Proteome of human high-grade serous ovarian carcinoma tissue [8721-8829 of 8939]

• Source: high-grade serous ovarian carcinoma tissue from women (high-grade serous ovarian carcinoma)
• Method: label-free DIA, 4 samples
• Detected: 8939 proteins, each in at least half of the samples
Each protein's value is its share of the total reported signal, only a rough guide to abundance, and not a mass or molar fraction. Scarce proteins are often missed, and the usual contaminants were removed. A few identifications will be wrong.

{"Rank": 8721, "Symbol": "ZBTB5", "Accession": "O15062", "Protein name": "Zinc finger and BTB domain-containing protein 5", "Abundance (ppm)": 1, "Found in": "3/4"}
{"Rank": 8722, "Symbol": "ZNF703", "Accession": "Q9H7S9", "Protein name": "Zinc finger protein 703", "Abundance (ppm)": 1, "Found in": "2/4"}
{"Rank": 8723, "Symbol": "ASB3", "Accession": "Q9Y575", "Protein name": "Ankyrin repeat and SOCS box protein 3", "Abundance (ppm)": 1, "Found in": "2/4"}
{"Rank": 8724, "Symbol": "DYNC2I1", "Accession": "Q8WVS4", "Protein name": "Cytoplasmic dynein 2 intermediate chain 1", "Abundance (ppm)": 1, "Found in": "2/4"}
{"Rank": 8725, "Symbol": "ARID4A", "Accession": "P29374", "Protein name": "AT-rich interactive domain-containing protein 4A", "Abundance (ppm)": 1, "Found in": "2/4"}
{"Rank": 8726, "Symbol": "RUNX1", "Accession": "Q01196", "Protein name": "Runt-related transcription factor 1", "Abundance (ppm)": 1, "Found in": "2/4"}
{"Rank": 8727, "Symbol": "CHPT1", "Accession": "Q8WUD6", "Protein name": "Cholinephosphotransferase 1", "Abundance (ppm)": 0.99, "Found in": "2/4"}
{"Rank": 8728, "Symbol": "ZNF273", "Accession": "Q14593", "Protein name": "Zinc finger protein 273", "Abundance (ppm)": 0.99, "Found in": "3/4"}
{"Rank": 8729, "Symbol": "AFG1L", "Accession": "Q8WV93", "Protein name": "AFG1-like ATPase", "Abundance (ppm)": 0.99, "Found in": "2/4"}
{"Rank": 8730, "Symbol": "SLC16A2", "Accession": "P36021", "Protein name": "Monocarboxylate transporter 8", "Abundance (ppm)": 0.98, "Found in": "2/4"}
{"Rank": 8731, "Symbol": "SH3RF1", "Accession": "Q7Z6J0", "Protein name": "E3 ubiquitin-protein ligase SH3RF1", "Abundance (ppm)": 0.98, "Found in": "2/4"}
{"Rank": 8732, "Symbol": "SENP7", "Accession": "Q9BQF6", "Protein name": "Sentrin-specific protease 7", "Abundance (ppm)": 0.98, "Found in": "2/4"}
{"Rank": 8733, "Symbol": "PLEKHA8", "Accession": "Q96JA3", "Protein name": "Pleckstrin homology domain-containing family A member 8", "Abundance (ppm)": 0.98, "Found in": "2/4"}
{"Rank": 8734, "Symbol": "PDE3B", "Accession": "Q13370", "Protein name": "cGMP-inhibited 3',5'-cyclic phosphodiesterase 3B", "Abundance (ppm)": 0.98, "Found in": "2/4"}
{"Rank": 8735, "Symbol": "RCOR2", "Accession": "Q8IZ40", "Protein name": "REST corepressor 2", "Abundance (ppm)": 0.98, "Found in": "2/4"}
{"Rank": 8736, "Symbol": "TRBC2/TRBC1/TRB", "Accession": "A0A5B9", "Protein name": "T cell receptor beta constant 2", "Abundance (ppm)": 0.98, "Found in": "3/4"}
{"Rank": 8737, "Symbol": "ITGA8", "Accession": "P53708", "Protein name": "Integrin alpha-8", "Abundance (ppm)": 0.97, "Found in": "2/4"}
{"Rank": 8738, "Symbol": "AMOT", "Accession": "Q4VCS5", "Protein name": "Angiomotin", "Abundance (ppm)": 0.97, "Found in": "2/4"}
{"Rank": 8739, "Symbol": "LRIF1", "Accession": "Q5T3J3", "Protein name": "Ligand-dependent nuclear receptor-interacting factor 1", "Abundance (ppm)": 0.97, "Found in": "3/4"}
{"Rank": 8740, "Symbol": "PCDHGC3", "Accession": "Q9UN70", "Protein name": "Protocadherin gamma-C3", "Abundance (ppm)": 0.97, "Found in": "2/4"}
{"Rank": 8741, "Symbol": "ALDOB", "Accession": "P05062", "Protein name": "Fructose-bisphosphate aldolase B", "Abundance (ppm)": 0.97, "Found in": "2/4"}
{"Rank": 8742, "Symbol": "VNN1", "Accession": "O95497", "Protein name": "Pantetheinase", "Abundance (ppm)": 0.96, "Found in": "2/4"}
{"Rank": 8743, "Symbol": "SLC12A6", "Accession": "Q9UHW9", "Protein name": "Solute carrier family 12 member 6", "Abundance (ppm)": 0.96, "Found in": "2/4"}
{"Rank": 8744, "Symbol": "TCTN1", "Accession": "Q2MV58", "Protein name": "Tectonic-1", "Abundance (ppm)": 0.95, "Found in": "3/4"}
{"Rank": 8745, "Symbol": "KHK", "Accession": "P50053", "Protein name": "Ketohexokinase", "Abundance (ppm)": 0.95, "Found in": "2/4"}
{"Rank": 8746, "Symbol": "C1QL1", "Accession": "O75973", "Protein name": "C1q-related factor", "Abundance (ppm)": 0.94, "Found in": "2/4"}
{"Rank": 8747, "Symbol": "COL6A5", "Accession": "A8TX70", "Protein name": "Collagen alpha-5(VI) chain", "Abundance (ppm)": 0.94, "Found in": "2/4"}
{"Rank": 8748, "Symbol": "PLCL2", "Accession": "Q9UPR0", "Protein name": "Inactive phospholipase C-like protein 2", "Abundance (ppm)": 0.94, "Found in": "3/4"}
{"Rank": 8749, "Symbol": "PUS10", "Accession": "Q3MIT2", "Protein name": "tRNA pseudouridine synthase Pus10", "Abundance (ppm)": 0.94, "Found in": "2/4"}
{"Rank": 8750, "Symbol": "HGD", "Accession": "Q93099", "Protein name": "Homogentisate 1,2-dioxygenase", "Abundance (ppm)": 0.94, "Found in": "2/4"}
{"Rank": 8751, "Symbol": "YDJC", "Accession": "A8MPS7", "Protein name": "Carbohydrate deacetylase", "Abundance (ppm)": 0.93, "Found in": "4/4"}
{"Rank": 8752, "Symbol": "KAT14", "Accession": "Q9H8E8", "Protein name": "Cysteine-rich protein 2-binding protein", "Abundance (ppm)": 0.93, "Found in": "3/4"}
{"Rank": 8753, "Symbol": "UST", "Accession": "Q9Y2C2", "Protein name": "Uronyl 2-sulfotransferase", "Abundance (ppm)": 0.93, "Found in": "2/4"}
{"Rank": 8754, "Symbol": "TUBGCP5", "Accession": "Q96RT8", "Protein name": "Gamma-tubulin complex component 5", "Abundance (ppm)": 0.92, "Found in": "2/4"}
{"Rank": 8755, "Symbol": "SYP", "Accession": "P08247", "Protein name": "Synaptophysin", "Abundance (ppm)": 0.92, "Found in": "2/4"}
{"Rank": 8756, "Symbol": "SEMA3F", "Accession": "Q13275", "Protein name": "Semaphorin-3F", "Abundance (ppm)": 0.92, "Found in": "2/4"}
{"Rank": 8757, "Symbol": "DCAF12L1", "Accession": "Q5VU92", "Protein name": "DDB1- and CUL4-associated factor 12-like protein 1", "Abundance (ppm)": 0.92, "Found in": "2/4"}
{"Rank": 8758, "Symbol": "MANSC1", "Accession": "Q9H8J5", "Protein name": "MANSC domain-containing protein 1", "Abundance (ppm)": 0.92, "Found in": "2/4"}
{"Rank": 8759, "Symbol": "CHST4", "Accession": "Q8NCG5", "Protein name": "Carbohydrate sulfotransferase 4", "Abundance (ppm)": 0.92, "Found in": "2/4"}
{"Rank": 8760, "Symbol": "NRIP2", "Accession": "Q9BQI9", "Protein name": "Nuclear receptor-interacting protein 2", "Abundance (ppm)": 0.92, "Found in": "2/4"}
{"Rank": 8761, "Symbol": "SPA17", "Accession": "Q15506", "Protein name": "Sperm surface protein Sp17", "Abundance (ppm)": 0.92, "Found in": "2/4"}
{"Rank": 8762, "Symbol": "ZNF8", "Accession": "P17098", "Protein name": "Zinc finger protein 8", "Abundance (ppm)": 0.91, "Found in": "2/4"}
{"Rank": 8763, "Symbol": "TMEM38A", "Accession": "Q9H6F2", "Protein name": "Trimeric intracellular cation channel type A", "Abundance (ppm)": 0.91, "Found in": "2/4"}
{"Rank": 8764, "Symbol": "CD1A", "Accession": "P06126", "Protein name": "T-cell surface glycoprotein CD1a", "Abundance (ppm)": 0.91, "Found in": "2/4"}
{"Rank": 8765, "Symbol": "SPATA18", "Accession": "Q8TC71", "Protein name": "Mitochondria-eating protein", "Abundance (ppm)": 0.9, "Found in": "2/4"}
{"Rank": 8766, "Symbol": "XDH", "Accession": "P47989", "Protein name": "Xanthine dehydrogenase/oxidase", "Abundance (ppm)": 0.9, "Found in": "3/4"}
{"Rank": 8767, "Symbol": "DDX12P", "Accession": "Q92771", "Protein name": "Putative ATP-dependent DNA helicase DDX12", "Abundance (ppm)": 0.89, "Found in": "3/4"}
{"Rank": 8768, "Symbol": "CD247", "Accession": "P20963", "Protein name": "T-cell surface glycoprotein CD3 zeta chain", "Abundance (ppm)": 0.89, "Found in": "2/4"}
{"Rank": 8769, "Symbol": "GEN1", "Accession": "Q17RS7", "Protein name": "Flap endonuclease GEN homolog 1", "Abundance (ppm)": 0.89, "Found in": "3/4"}
{"Rank": 8770, "Symbol": "SLC25A42", "Accession": "Q86VD7", "Protein name": "Mitochondrial coenzyme A transporter SLC25A42", "Abundance (ppm)": 0.87, "Found in": "2/4"}
{"Rank": 8771, "Symbol": "ELAC1", "Accession": "Q9H777", "Protein name": "Zinc phosphodiesterase ELAC protein 1", "Abundance (ppm)": 0.87, "Found in": "3/4"}
{"Rank": 8772, "Symbol": "IGSF1", "Accession": "Q8N6C5", "Protein name": "Immunoglobulin superfamily member 1", "Abundance (ppm)": 0.87, "Found in": "2/4"}
{"Rank": 8773, "Symbol": "GTPBP2", "Accession": "Q9BX10", "Protein name": "GTP-binding protein 2", "Abundance (ppm)": 0.87, "Found in": "2/4"}
{"Rank": 8774, "Symbol": "ZDHHC12", "Accession": "Q96GR4", "Protein name": "Palmitoyltransferase ZDHHC12", "Abundance (ppm)": 0.86, "Found in": "3/4"}
{"Rank": 8775, "Symbol": "TTYH3", "Accession": "Q9C0H2", "Protein name": "Protein tweety homolog 3", "Abundance (ppm)": 0.86, "Found in": "2/4"}
{"Rank": 8776, "Symbol": "TRERF1", "Accession": "Q96PN7", "Protein name": "Transcriptional-regulating factor 1", "Abundance (ppm)": 0.86, "Found in": "2/4"}
{"Rank": 8777, "Symbol": "PDP2", "Accession": "Q9P2J9", "Protein name": "[Pyruvate dehydrogenase [acetyl-transferring]]-phosphatase 2, mitochondrial", "Abundance (ppm)": 0.86, "Found in": "2/4"}
{"Rank": 8778, "Symbol": "CLEC2B", "Accession": "Q92478", "Protein name": "C-type lectin domain family 2 member B", "Abundance (ppm)": 0.86, "Found in": "2/4"}
{"Rank": 8779, "Symbol": "AMOTL2", "Accession": "Q9Y2J4", "Protein name": "Angiomotin-like protein 2", "Abundance (ppm)": 0.86, "Found in": "4/4"}
{"Rank": 8780, "Symbol": "DOP1A", "Accession": "Q5JWR5", "Protein name": "Protein DOP1A", "Abundance (ppm)": 0.85, "Found in": "3/4"}
{"Rank": 8781, "Symbol": "RSPRY1", "Accession": "Q96DX4", "Protein name": "RING finger and SPRY domain-containing protein 1", "Abundance (ppm)": 0.85, "Found in": "2/4"}
{"Rank": 8782, "Symbol": "ZNF770", "Accession": "Q6IQ21", "Protein name": "Zinc finger protein 770", "Abundance (ppm)": 0.84, "Found in": "3/4"}
{"Rank": 8783, "Symbol": "MIS18A", "Accession": "Q9NYP9", "Protein name": "Protein Mis18-alpha", "Abundance (ppm)": 0.83, "Found in": "2/4"}
{"Rank": 8784, "Symbol": "HAPLN1", "Accession": "P10915", "Protein name": "Hyaluronan and proteoglycan link protein 1", "Abundance (ppm)": 0.83, "Found in": "2/4"}
{"Rank": 8785, "Symbol": "ARHGAP28", "Accession": "Q9P2N2", "Protein name": "Rho GTPase-activating protein 28", "Abundance (ppm)": 0.83, "Found in": "2/4"}
{"Rank": 8786, "Symbol": "ERICH3", "Accession": "Q5RHP9", "Protein name": "Glutamate-rich protein 3", "Abundance (ppm)": 0.83, "Found in": "2/4"}
{"Rank": 8787, "Symbol": "GRK3", "Accession": "P35626", "Protein name": "G protein-coupled receptor kinase 3", "Abundance (ppm)": 0.83, "Found in": "3/4"}
{"Rank": 8788, "Symbol": "PPIP5K1", "Accession": "Q6PFW1", "Protein name": "Inositol hexakisphosphate and diphosphoinositol-pentakisphosphate kinase 1", "Abundance (ppm)": 0.83, "Found in": "2/4"}
{"Rank": 8789, "Symbol": "NOSTRIN", "Accession": "Q8IVI9", "Protein name": "Nostrin", "Abundance (ppm)": 0.82, "Found in": "2/4"}
{"Rank": 8790, "Symbol": "POMT1", "Accession": "Q9Y6A1", "Protein name": "Protein O-mannosyl-transferase 1", "Abundance (ppm)": 0.81, "Found in": "2/4"}
{"Rank": 8791, "Symbol": "FRY", "Accession": "Q5TBA9", "Protein name": "Protein furry homolog", "Abundance (ppm)": 0.81, "Found in": "2/4"}
{"Rank": 8792, "Symbol": "CAMKK1", "Accession": "Q8N5S9", "Protein name": "Calcium/calmodulin-dependent protein kinase kinase 1", "Abundance (ppm)": 0.81, "Found in": "2/4"}
{"Rank": 8793, "Symbol": "CBX6", "Accession": "O95503", "Protein name": "Chromobox protein homolog 6", "Abundance (ppm)": 0.81, "Found in": "4/4"}
{"Rank": 8794, "Symbol": "MTSS1", "Accession": "O43312", "Protein name": "Protein MTSS 1", "Abundance (ppm)": 0.8, "Found in": "3/4"}
{"Rank": 8795, "Symbol": "NIPA2", "Accession": "Q8N8Q9", "Protein name": "Magnesium transporter NIPA2", "Abundance (ppm)": 0.8, "Found in": "2/4"}
{"Rank": 8796, "Symbol": "CNOT6", "Accession": "Q9ULM6", "Protein name": "CCR4-NOT transcription complex subunit 6", "Abundance (ppm)": 0.8, "Found in": "2/4"}
{"Rank": 8797, "Symbol": "GNA14", "Accession": "O95837", "Protein name": "Guanine nucleotide-binding protein subunit alpha-14", "Abundance (ppm)": 0.8, "Found in": "3/4"}
{"Rank": 8798, "Symbol": "PDCD7", "Accession": "Q8N8D1", "Protein name": "Programmed cell death protein 7", "Abundance (ppm)": 0.78, "Found in": "2/4"}
{"Rank": 8799, "Symbol": "ZNF69", "Accession": "Q9UC07", "Protein name": "Zinc finger protein 69", "Abundance (ppm)": 0.78, "Found in": "2/4"}
{"Rank": 8800, "Symbol": "KEL", "Accession": "P23276", "Protein name": "Kell blood group glycoprotein", "Abundance (ppm)": 0.78, "Found in": "2/4"}
{"Rank": 8801, "Symbol": "NHSL2", "Accession": "Q5HYW2", "Protein name": "NHS-like protein 2", "Abundance (ppm)": 0.77, "Found in": "3/4"}
{"Rank": 8802, "Symbol": "GDPD3", "Accession": "Q7L5L3", "Protein name": "Lysophospholipase D GDPD3", "Abundance (ppm)": 0.77, "Found in": "2/4"}
{"Rank": 8803, "Symbol": "LHFPL6", "Accession": "Q9Y693", "Protein name": "LHFPL tetraspan subfamily member 6 protein", "Abundance (ppm)": 0.77, "Found in": "2/4"}
{"Rank": 8804, "Symbol": "MPPE1", "Accession": "Q53F39", "Protein name": "Metallophosphoesterase 1", "Abundance (ppm)": 0.77, "Found in": "2/4"}
{"Rank": 8805, "Symbol": "RNF135", "Accession": "Q8IUD6", "Protein name": "E3 ubiquitin-protein ligase RNF135", "Abundance (ppm)": 0.76, "Found in": "2/4"}
{"Rank": 8806, "Symbol": "DHRS2", "Accession": "Q13268", "Protein name": "Dehydrogenase/reductase SDR family member 2, mitochondrial", "Abundance (ppm)": 0.76, "Found in": "2/4"}
{"Rank": 8807, "Symbol": "SENP2", "Accession": "Q9HC62", "Protein name": "Sentrin-specific protease 2", "Abundance (ppm)": 0.76, "Found in": "2/4"}
{"Rank": 8808, "Symbol": "TTF1", "Accession": "Q15361", "Protein name": "Transcription termination factor 1", "Abundance (ppm)": 0.76, "Found in": "2/4"}
{"Rank": 8809, "Symbol": "GNG4", "Accession": "P50150", "Protein name": "Guanine nucleotide-binding protein G(I)/G(S)/G(O) subunit gamma-4", "Abundance (ppm)": 0.76, "Found in": "2/4"}
{"Rank": 8810, "Symbol": "PKHD1L1", "Accession": "Q86WI1", "Protein name": "Fibrocystin-L", "Abundance (ppm)": 0.76, "Found in": "2/4"}
{"Rank": 8811, "Symbol": "OTUD5", "Accession": "Q96G74", "Protein name": "OTU domain-containing protein 5", "Abundance (ppm)": 0.75, "Found in": "2/4"}
{"Rank": 8812, "Symbol": "RGL3", "Accession": "Q3MIN7", "Protein name": "Ral guanine nucleotide dissociation stimulator-like 3", "Abundance (ppm)": 0.75, "Found in": "2/4"}
{"Rank": 8813, "Symbol": "ADAT1", "Accession": "Q9BUB4", "Protein name": "tRNA-specific adenosine deaminase 1", "Abundance (ppm)": 0.75, "Found in": "3/4"}
{"Rank": 8814, "Symbol": "TRAF4", "Accession": "Q9BUZ4", "Protein name": "TNF receptor-associated factor 4", "Abundance (ppm)": 0.75, "Found in": "2/4"}
{"Rank": 8815, "Symbol": "MAT1A", "Accession": "Q00266", "Protein name": "S-adenosylmethionine synthase isoform type-1", "Abundance (ppm)": 0.75, "Found in": "3/4"}
{"Rank": 8816, "Symbol": "COL2A1", "Accession": "P02458", "Protein name": "Collagen alpha-1(II) chain", "Abundance (ppm)": 0.75, "Found in": "2/4"}
{"Rank": 8817, "Symbol": "LIFR", "Accession": "P42702", "Protein name": "Leukemia inhibitory factor receptor", "Abundance (ppm)": 0.74, "Found in": "2/4"}
{"Rank": 8818, "Symbol": "NSRP1", "Accession": "Q9H0G5", "Protein name": "Nuclear speckle splicing regulatory protein 1", "Abundance (ppm)": 0.73, "Found in": "3/4"}
{"Rank": 8819, "Symbol": "MLF1", "Accession": "P58340", "Protein name": "Myeloid leukemia factor 1", "Abundance (ppm)": 0.73, "Found in": "2/4"}
{"Rank": 8820, "Symbol": "LPAR1", "Accession": "Q92633", "Protein name": "Lysophosphatidic acid receptor 1", "Abundance (ppm)": 0.73, "Found in": "2/4"}
{"Rank": 8821, "Symbol": "STK33", "Accession": "Q9BYT3", "Protein name": "Serine/threonine-protein kinase 33", "Abundance (ppm)": 0.73, "Found in": "2/4"}
{"Rank": 8822, "Symbol": "CTNNA2", "Accession": "P26232", "Protein name": "Catenin alpha-2", "Abundance (ppm)": 0.73, "Found in": "2/4"}
{"Rank": 8823, "Symbol": "TRMT13", "Accession": "Q9NUP7", "Protein name": "tRNA:m(4)X modification enzyme TRM13 homolog", "Abundance (ppm)": 0.73, "Found in": "2/4"}
{"Rank": 8824, "Symbol": "PITPNM3", "Accession": "Q9BZ71", "Protein name": "Membrane-associated phosphatidylinositol transfer protein 3", "Abundance (ppm)": 0.73, "Found in": "3/4"}
{"Rank": 8825, "Symbol": "HPS1", "Accession": "Q92902", "Protein name": "BLOC-3 complex member HPS1", "Abundance (ppm)": 0.72, "Found in": "2/4"}
{"Rank": 8826, "Symbol": "NOXA1", "Accession": "Q86UR1", "Protein name": "NADPH oxidase activator 1", "Abundance (ppm)": 0.72, "Found in": "2/4"}
{"Rank": 8827, "Symbol": "TATDN2", "Accession": "Q93075", "Protein name": "3'-5' RNA nuclease TATDN2", "Abundance (ppm)": 0.72, "Found in": "3/4"}
{"Rank": 8828, "Symbol": "DUSP16", "Accession": "Q9BY84", "Protein name": "Dual specificity protein phosphatase 16", "Abundance (ppm)": 0.72, "Found in": "2/4"}
{"Rank": 8829, "Symbol": "PRR5", "Accession": "P85299", "Protein name": "Proline-rich protein 5", "Abundance (ppm)": 0.71, "Found in": "2/4"}